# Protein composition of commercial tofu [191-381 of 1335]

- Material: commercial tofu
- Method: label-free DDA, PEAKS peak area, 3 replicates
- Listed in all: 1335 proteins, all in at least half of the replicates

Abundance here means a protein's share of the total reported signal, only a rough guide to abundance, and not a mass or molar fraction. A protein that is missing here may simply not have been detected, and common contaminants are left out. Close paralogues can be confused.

| Rank | Gene | Name | Abundance (ppm) | Detected in |
| --- | --- | --- | --- | --- |
| 191 | Q42806 | Pyruvate kinase, cytosolic isozyme | 56 | 3/3 |
| 192 | HSP70 | Heat shock 70 kDa protein | 56 | 3/3 |
| 193 | LOC100500200 | Enoyl reductase (ER) domain-containing protein | 55 | 3/3 |
| 194 | LOC100305849 | Uncharacterized protein | 54 | 3/3 |
| 195 | LOC100790356 | Heat shock 70 kDa protein | 54 | 3/3 |
| 196 | ALDH2B5 | Aldehyde dehydrogenase domain-containing protein | 54 | 3/3 |
| 197 | LOC100782788 | Seed biotin-containing protein SBP65 | 54 | 3/3 |
| 198 | LOC100780166 | phosphoglucomutase (alpha-D-glucose-1 6-bisphosphate-dependent) | 53 | 3/3 |
| 199 | LOC100527036 | 40S ribosomal protein S17 | 52 | 3/3 |
| 200 | GLYMA_19G217700 | Stachyose synthase | 51 | 3/3 |
| 201 | LOC100779976 | Histidine kinase/HSP90-like ATPase domain-containing protein | 51 | 3/3 |
| 202 | GLYMA_03G260900 | Uncharacterized protein | 51 | 3/3 |
| 203 | GLYMA_19G182400 | Adenosine kinase | 51 | 3/3 |
| 204 | LOC100500046 | 60S ribosomal protein L21 | 50 | 3/3 |
| 205 | LOC100306255 | GPI-anchored protein | 50 | 3/3 |
| 206 | LOC100814312 | Osmotin-like protein | 50 | 3/3 |
| 207 | LOC100801408 | 40S ribosomal protein S15 | 50 | 3/3 |
| 208 | GLYMA_06G113700 | Small ribosomal subunit protein eS1 | 50 | 3/3 |
| 209 | LOC100306699 | 60S ribosomal protein L23 | 50 | 3/3 |
| 210 | GLYMA_17G181300 | KOW domain-containing protein | 49 | 3/3 |
| 211 | GLYMA_13G221500 | 60S ribosomal protein L38 | 48 | 3/3 |
| 212 | GLYMA_15G102600 | 30S ribosomal protein S8 chloroplastic | 48 | 3/3 |
| 213 | LOC100794728 | Oleosin | 48 | 3/3 |
| 214 | LOC100808580 | Ribosomal protein | 47 | 3/3 |
| 215 | GLYMA_13G267800 | Folate gamma-glutamyl hydrolase | 47 | 3/3 |
| 216 | LOC100527680 | 40S ribosomal protein S7 | 46 | 3/3 |
| 217 | LOC100794235 | Methanethiol oxidase | 45 | 3/3 |
| 218 | LOC100305594 | UspA domain-containing protein | 45 | 3/3 |
| 219 | GLYMA_06G149100 | Alginate lyase 2 domain-containing protein | 45 | 3/3 |
| 220 | LOC100775298 | GTP-binding nuclear protein | 44 | 3/3 |
| 221 | LOC100301882 | Thaumatin-like protein | 43 | 3/3 |
| 222 | LOC100809553 | pyruvate decarboxylase | 42 | 3/3 |
| 223 | LOC100499912 | Small ribosomal subunit protein uS10 domain-containing protein | 42 | 3/3 |
| 224 | GLYMA_17G181500 | KOW domain-containing protein | 42 | 3/3 |
| 225 | LOC100795748 | Proteasome subunit alpha type | 42 | 3/3 |
| 226 | P50346 | Large ribosomal subunit protein uL10 | 41 | 3/3 |
| 227 | LOC100810476 | glycine--tRNA ligase | 41 | 3/3 |
| 228 | KTI2 | Kunitz-type trypsin inhibitor KTI2 | 41 | 3/3 |
| 229 | LOC100789914 | PPM-type phosphatase domain-containing protein | 41 | 3/3 |
| 230 | LOC100499625 | Aconitate hydratase | 41 | 3/3 |
| 231 | GLYMA_17G254200 | Thioredoxin domain-containing protein | 40 | 3/3 |
| 232 | LOC100499834 | Nascent polypeptide-associated complex subunit beta | 40 | 3/3 |
| 233 | GLYMA_07G108800 | H(+)-transporting two-sector ATPase | 40 | 3/3 |
| 234 | LOC100793908 | Enoyl reductase (ER) domain-containing protein | 40 | 3/3 |
| 235 | PAA1 | Proteasome subunit alpha type-6 | 40 | 3/3 |
| 236 | GLYMA_05G092300 | ATP synthase subunit alpha mitochondrial | 39 | 3/3 |
| 237 | LOC100782747 | pyruvate decarboxylase | 39 | 3/3 |
| 238 | GLYMA_13G151600 | TRASH domain-containing protein | 39 | 3/3 |
| 239 | LOC100819739 | CCT-theta | 39 | 3/3 |
| 240 | LOC100305798 | Large ribosomal subunit protein eL34 | 39 | 3/3 |
| 241 | LOC100305550 | Ribosomal protein | 39 | 3/3 |
| 242 | LOC100811720 | Large ribosomal subunit protein uL6 N-terminal domain-containing protein | 39 | 3/3 |
| 243 | GLYMA_20G085400 | 60S ribosomal protein L23 | 38 | 3/3 |
| 244 | LOC100797704 | Actin | 38 | 3/3 |
| 245 | LOC100797867 | Amidohydrolase-related domain-containing protein | 38 | 3/3 |
| 246 | LOC100797805 | CCT-beta | 38 | 3/3 |
| 247 | LOC100788717 | Sucrose synthase | 38 | 3/3 |
| 248 | LOC100306295 | Glutathione peroxidase | 37 | 3/3 |
| 249 | GLYMA_20G228100 | 40S ribosomal protein S24 | 36 | 3/3 |
| 250 | LOC100811673 | Uncharacterized protein | 36 | 3/3 |
| 251 | LOC100499852 | 40S ribosomal protein S24 | 36 | 3/3 |
| 252 | GLYMA_08G272900 | TRASH domain-containing protein | 36 | 3/3 |
| 253 | GLYMA_05G058100 | L-lactate dehydrogenase | 36 | 3/3 |
| 254 | RPS11 | Small ribosomal subunit protein uS17 | 35 | 3/3 |
| 255 | LOC100778196 | Ig-like domain-containing protein | 35 | 3/3 |
| 256 | CHR5 | Chalcone reductase | 35 | 3/3 |
| 257 | GLYMA_15G263100 | Inosine-5'-monophosphate dehydrogenase | 35 | 3/3 |
| 258 | LOC100817922 | Glutamine synthetase | 35 | 3/3 |
| 259 | LOC100305447 | Disease resistance protein/LRR protein-related protein | 34 | 3/3 |
| 260 | LOC100795029 | allantoinase | 34 | 3/3 |
| 261 | GLYMA_05G158600 | Peptidase C1A papain C-terminal domain-containing protein | 34 | 3/3 |
| 262 | LOC100801466 | Pyruvate kinase | 34 | 3/3 |
| 263 | LOC100785671 | 26S proteasome non-ATPase regulatory subunit 5 | 33 | 3/3 |
| 264 | GLYMA_05G152000 | Adenosylhomocysteinase | 33 | 3/3 |
| 265 | LOC100818028 | transketolase | 33 | 3/3 |
| 266 | LOC100306184 | ATP synthase subunit d mitochondrial | 33 | 3/3 |
| 267 | GLYMA_10G224200 | 40S ribosomal protein S18 | 33 | 3/3 |
| 268 | LOC100803033 | 20 kDa chaperonin chloroplastic | 33 | 3/3 |
| 269 | LOC100306064 | 40S ribosomal protein S23 | 33 | 3/3 |
| 270 | GLYMA_13G194400 | Albumin I chain a domain-containing protein | 32 | 3/3 |
| 271 | LOC100780329 | Polyadenylate-binding protein | 32 | 3/3 |
| 272 | GLYMA_15G147700 | 40S ribosomal protein S21 | 32 | 3/3 |
| 273 | LOC100527190 | Ribosomal protein L13a | 32 | 3/3 |
| 274 | LOC100499632 | Eukaryotic translation initiation factor 5A | 31 | 3/3 |
| 275 | GLYMA_08G211700 | Phospholipase D | 31 | 3/3 |
| 276 | LOC100778708 | Transmembrane protein | 30 | 3/3 |
| 277 | LOC100800698 | Stromal 70 kDa heat shock-related protein chloroplastic | 30 | 3/3 |
| 278 | DHAR3 | glutathione dehydrogenase (ascorbate) | 30 | 3/3 |
| 279 | GLYMA_05G033500 | aminobutyraldehyde dehydrogenase | 30 | 3/3 |
| 280 | P0CG89 | Histone H4 | 29 | 3/3 |
| 281 | GLYMA_02G004100 | Large ribosomal subunit protein eL14 domain-containing protein | 29 | 3/3 |
| 282 | SLE2 | Protein SLE2 | 29 | 3/3 |
| 283 | LOC100812117 | 40S ribosomal protein S16 | 29 | 3/3 |
| 284 | LOC100802449 | Uncharacterized protein | 29 | 3/3 |
| 285 | GLYMA_07G115900 | Nucleoside diphosphate kinase | 29 | 3/3 |
| 286 | GMPM1 | 18 kDa seed maturation protein | 28 | 3/3 |
| 287 | GLYMA_09G110800 | Large ribosomal subunit protein eL14 domain-containing protein | 28 | 3/3 |
| 288 | LOC100500171 | 60S ribosomal protein L38 | 28 | 3/3 |
| 289 | LOC100785157 | Thioredoxin domain-containing protein | 28 | 3/3 |
| 290 | LOC100784639 | Guanosine nucleotide diphosphate dissociation inhibitor | 28 | 3/3 |
| 291 | LOC100305587 | 40S ribosomal protein S19 | 28 | 3/3 |
| 292 | LOC100781584 | 2-hydroxyacyl-CoA lyase | 28 | 3/3 |
| 293 | LOC100795933 | Phosphoglycerate kinase | 28 | 3/3 |
| 294 | LOC100807226 | DJ-1/PfpI domain-containing protein | 27 | 3/3 |
| 295 | P22895 | P34 probable thiol protease | 27 | 3/3 |
| 296 | LOC100818263 | KOW domain-containing protein | 27 | 3/3 |
| 297 | LOC100815571 | Uncharacterized protein | 27 | 3/3 |
| 298 | LOC100785976 | Uncharacterized protein | 27 | 3/3 |
| 299 | LOC100795875 | Uncharacterized protein | 27 | 3/3 |
| 300 | LOC100804624 | Xylose isomerase | 27 | 3/3 |
| 301 | GLYMA_06G135800 | 60S acidic ribosomal protein P1 | 26 | 3/3 |
| 302 | GLYMA_12G001600 | DUF4149 domain-containing protein | 26 | 3/3 |
| 303 | GLYMA_02G019600 | Uncharacterized protein | 26 | 3/3 |
| 304 | LOC100499921 | Large ribosomal subunit protein eL28 | 26 | 3/3 |
| 305 | LOC100789569 | Protein disulfide-isomerase | 26 | 3/3 |
| 306 | LOC100499946 | Uncharacterized protein | 26 | 3/3 |
| 307 | GLYMA_06G207400 | 60S ribosomal protein L21 | 25 | 3/3 |
| 308 | LOC100795507 | 60S ribosomal protein L36 | 25 | 3/3 |
| 309 | GLYMA_16G080300 | Large ribosomal subunit protein eL14 domain-containing protein | 25 | 3/3 |
| 310 | GLYMA_03G050100 | Ferritin | 25 | 3/3 |
| 311 | LOC100527191 | CBS domain-containing protein | 24 | 3/3 |
| 312 | LOC100806646 | Alpha-1 4 glucan phosphorylase | 24 | 3/3 |
| 313 | LOC100814410 | Lipoxygenase | 24 | 3/3 |
| 314 | GLYMA_06G206100 | Annexin | 24 | 3/3 |
| 315 | LOC100783307 | Glutaredoxin-dependent peroxiredoxin | 24 | 3/3 |
| 316 | LOC100784139 | NADP-dependent oxidoreductase domain-containing protein | 24 | 3/3 |
| 317 | GLYMA_10G067500 | monodehydroascorbate reductase (NADH) | 24 | 3/3 |
| 318 | LOC100800863 | Pyrophosphate--fructose 6-phosphate 1-phosphotransferase subunit alpha | 24 | 3/3 |
| 319 | GLYMA_20G146300 | Cupin type-1 domain-containing protein | 24 | 3/3 |
| 320 | HSP90-1 | HSP90-1 | 23 | 3/3 |
| 321 | LOC547631 | Cysteine synthase | 23 | 3/3 |
| 322 | LOC100807501 | Alpha-1 4 glucan phosphorylase | 23 | 3/3 |
| 323 | LOC100305705 | Histone H2A | 23 | 3/3 |
| 324 | LOC100799921 | Ketol-acid reductoisomerase | 23 | 3/3 |
| 325 | LOC100813609 | Annexin | 23 | 3/3 |
| 326 | GLYMA_08G152300 | Thioredoxin domain-containing protein | 23 | 3/3 |
| 327 | GLYMA_16G193200 | Low-temperature-induced 65 kDa protein | 23 | 3/3 |
| 328 | LOC100775182 | Enoyl reductase (ER) domain-containing protein | 22 | 3/3 |
| 329 | LOC100810846 | Glutathione reductase | 22 | 3/3 |
| 330 | LOC100775472 | 60S ribosomal protein L7a | 22 | 3/3 |
| 331 | LOC100815850 | Small ribosomal subunit protein uS7 domain-containing protein | 22 | 3/3 |
| 332 | LOC100815376 | superoxide dismutase | 22 | 3/3 |
| 333 | LOC100784752 | Superoxide dismutase | 22 | 3/3 |
| 334 | GLYMA_17G053800 | Nucleosome assembly protein | 22 | 3/3 |
| 335 | GLYMA_19G198200 | thioredoxin-dependent peroxiredoxin | 22 | 3/3 |
| 336 | GLYMA_13G365800 | CBS domain-containing protein | 22 | 3/3 |
| 337 | PM41 | Seed maturation protein PM41 | 22 | 3/3 |
| 338 | GLYMA_03G072600 | Transaldolase | 22 | 3/3 |
| 339 | LOC100499761 | Uncharacterized protein | 22 | 3/3 |
| 340 | LOC100786978 | oxoglutarate dehydrogenase (succinyl-transferring) | 21 | 3/3 |
| 341 | LOC100780731 | Uncharacterized protein | 21 | 3/3 |
| 342 | LOC100780845 | PCI domain-containing protein | 21 | 3/3 |
| 343 | LOC100802266 | AMP-dependent synthetase/ligase domain-containing protein | 21 | 3/3 |
| 344 | LOC100806292 | RRM domain-containing protein | 21 | 3/3 |
| 345 | LOC100794855 | NAD(P)-binding domain-containing protein | 21 | 3/3 |
| 346 | SODB | Superoxide dismutase [Fe], chloroplastic | 21 | 3/3 |
| 347 | LOC100776102 | STI1 domain-containing protein | 21 | 3/3 |
| 348 | GLYMA_19G078900 | Uncharacterized protein | 21 | 2/3 |
| 349 | GLYMA_15G042100 | Cupin type-1 domain-containing protein | 21 | 3/3 |
| 350 | LOC100499757 | 40S ribosomal protein S7 | 21 | 3/3 |
| 351 | LOC100527071 | VOC domain-containing protein | 21 | 3/3 |
| 352 | LOC100816536 | Uncharacterized protein | 21 | 3/3 |
| 353 | LOC100784561 | Peptidase A1 domain-containing protein | 21 | 3/3 |
| 354 | LOC100783299 | DUF639 domain-containing protein | 20 | 3/3 |
| 355 | LOC100499742 | 60S ribosomal protein L31 | 20 | 3/3 |
| 356 | GLYMA_16G048100 | Alpha-mannosidase | 20 | 3/3 |
| 357 | LOC100802854 | Proteasome subunit alpha type | 20 | 3/3 |
| 358 | LOC547601 | DUF3700 domain-containing protein | 20 | 3/3 |
| 359 | LOC100813501 | Obg-like ATPase 1 | 20 | 3/3 |
| 360 | LOC100785490 | Superoxide dismutase | 20 | 3/3 |
| 361 | LOC100127411 | Profilin | 20 | 3/3 |
| 362 | LOC100777472 | Uncharacterized protein | 20 | 3/3 |
| 363 | LOC100820062 | Annexin | 20 | 3/3 |
| 364 | GmPM3 | Maturation protein PM3 | 20 | 3/3 |
| 365 | LOC100777674 | RuBisCO large subunit-binding protein subunit beta chloroplastic | 19 | 3/3 |
| 366 | LOC100807402 | NAC-A/B domain-containing protein | 19 | 3/3 |
| 367 | LOC100803116 | DJ-1/PfpI domain-containing protein | 19 | 3/3 |
| 368 | LOC100785863 | AAA+ ATPase domain-containing protein | 19 | 3/3 |
| 369 | LOC547725 | Branched-chain-amino-acid aminotransferase-like protein 1 | 19 | 3/3 |
| 370 | LOC100813370 | T-complex protein 1 subunit gamma | 19 | 3/3 |
| 371 | LOC100781923 | 11-oxo-beta-amyrin 30-oxidase | 19 | 3/3 |
| 372 | LOC100807957 | ATP-dependent 6-phosphofructokinase | 19 | 3/3 |
| 373 | LOC100306609 | WBb98N11.9 protein | 19 | 3/3 |
| 374 | LOC100814135 | Non-specific lipid-transfer protein | 19 | 3/3 |
| 375 | LOC100819609 | 60S ribosomal protein L7a | 19 | 3/3 |
| 376 | GLYMA_04G226900 | Large ribosomal subunit protein uL6 alpha-beta domain-containing protein | 19 | 3/3 |
| 377 | GLYMA_04G222400 | Chalcone-flavonone isomerase family protein | 18 | 3/3 |
| 378 | GLYMA_09G231200 | BAG domain-containing protein | 18 | 3/3 |
| 379 | LOC100803483 | UDP-glucose 4-epimerase | 18 | 3/3 |
| 380 | GSTa | Glutathione S-transferase | 18 | 3/3 |
| 381 | P04670 | Uricase-2 isozyme 1 | 18 | 3/3 |